== Ceruloplasmin (cp) in Danio rerio ==

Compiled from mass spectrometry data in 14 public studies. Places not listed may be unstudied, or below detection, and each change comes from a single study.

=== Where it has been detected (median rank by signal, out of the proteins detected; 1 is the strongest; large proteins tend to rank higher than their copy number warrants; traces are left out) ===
  gastrointestinal tract | no. 41 of 1700 (1 study)
  sperm | no. 97 of 4700 (1 study)
  atrium | no. 160 of 5300 (1 study)
  ventricle | no. 320 of 5000 (1 study)
  testis | no. 220 of 1100 (1 study)
  heart | no. 260 of 1200 (1 study)
  eye | no. 340 of 1700 (2 studies, 310 to 360)
  heart atrium | no. 260 of 830 (1 study)
  medulla oblongata | no. 230 of 580 (1 study)
  heart ventricle | no. 220 of 440 (1 study)
  tectum and habenula | no. 350 of 720 (1 study)
  telencephalon | no. 350 of 700 (1 study)
  liver | no. 1000 of 3000 (2 studies, 200 to 1800)
  larval trunk | no. 1600 of 5700 (1 study)
  larva | no. 3700 of 6000 (1 study)

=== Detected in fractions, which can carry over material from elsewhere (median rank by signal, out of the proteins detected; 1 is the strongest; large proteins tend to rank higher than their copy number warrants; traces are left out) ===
  skeletal muscle, mitochondria | no. 220 of 1100 (1 study)

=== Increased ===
  ttnaΔ9/Δ9 vs wild type, in atria of adult zebrafish hearts: 1.3-fold (n=3)

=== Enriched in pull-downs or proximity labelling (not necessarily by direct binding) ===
  half-decellularized vs native whole ventricles, in ventricles of adult zebrafish hearts: 1.6-fold (n=3)
  AHA-labeled (4 mM, 48 h) vs unlabeled control, in BONCAT (DBCO-agarose click) pull-downs from whole zebrafish larvae: 5.7-fold (n=3)
  AHA-labeled (12 h, day) vs unlabeled control, in BONCAT (DBCO-agarose click) pull-downs from whole zebrafish larvae: quantified only in AHA day (n=3)
  AHA-labeled (12 h, night) vs unlabeled control, in BONCAT (DBCO-agarose click) pull-downs from whole zebrafish larvae: quantified only in AHA night (n=3)